== recC (RecBCD enzyme subunit RecC), Mycolicibacterium smegmatis ==

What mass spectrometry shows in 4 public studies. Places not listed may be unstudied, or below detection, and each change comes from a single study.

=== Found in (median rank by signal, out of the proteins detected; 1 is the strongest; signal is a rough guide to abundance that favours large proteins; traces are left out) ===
cultured cells	no. 1500 of 3600 (4 studies, 540 to 2700)

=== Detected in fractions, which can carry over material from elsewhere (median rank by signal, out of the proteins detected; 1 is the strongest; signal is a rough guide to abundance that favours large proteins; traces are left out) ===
cultured cells, ribosomes	no. 660 of 3100 (1 study)

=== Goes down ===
altRP complement vs ΔaltRP mutant, both zinc-limited [Mycolicibacterium smegmatis mc2155 altRP deletion mutant complemented with altRP in trans cultures vs Mycolicibacterium smegmatis mc2155 altRP operon deletion mutant cultures]: quantified only in ΔaltRP zinc-limited (n=3)
ΔaltRP deletion vs ΔaltRP complemented with the altRP operon, zinc-limited [cell lysates of Mycolicibacterium smegmatis mc2155 cultured in Sauton's medium without zinc supplementation]: 2.3x (n=5)